== PAICS – PurE domain-containing protein, Sus scrofa ==

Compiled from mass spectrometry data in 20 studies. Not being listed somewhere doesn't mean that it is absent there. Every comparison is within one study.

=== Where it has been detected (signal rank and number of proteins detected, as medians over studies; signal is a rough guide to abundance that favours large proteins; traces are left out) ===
- liver | #480 of 3700 (2 studies, 450 to 510)
- pancreas | #1200 of 6500 (2 studies, 1100 to 1400)
- fermented sausage (Sus scrofa with Lactococcus lactis) | #800 of 1900 (1 study)
- pancreatic ductal organoids | #1800 of 8300 (1 study)
- artery | #930 of 2100 (1 study)
- peripheral blood mononuclear cells | #1200 of 2800 (1 study)
- lung | #1500 of 4200 (2 studies, 940 to 2100)
- endometrium | #1700 of 5100 (1 study)
- caudate nucleus | #1700 of 5100 (1 study)
- granulosa cells | #1500 of 3700 (2 studies, 880 to 2100)
- longissimus dorsi muscle | #1900 of 5100 (1 study)
- lung lower lobe | #1600 of 3200 (1 study)
- cerebral cortex | #2000 of 4600 (1 study)
- airway leukocytes | #1400 of 2400 (1 study)
- lung upper lobe | #1600 of 2900 (1 study)
- IPEC-J2 cells | #1400 of 2000 (1 study)
- anterior pituitary cells | #2500 of 6400 (1 study)
- lung | #2200 of 4600 (1 study)
- right atrium | #2500 of 5200 (1 study)
- left atrium | #2600 of 5200 (1 study)
- left ventricle | #2700 of 5000 (1 study)
- right ventricle | #2900 of 5000 (1 study)

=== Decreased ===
- 6 months vs 0 months old, small-body Lijiang pigs, in longissimus dorsi muscle of small-body Lijiang pigs: 2.8x (n=3)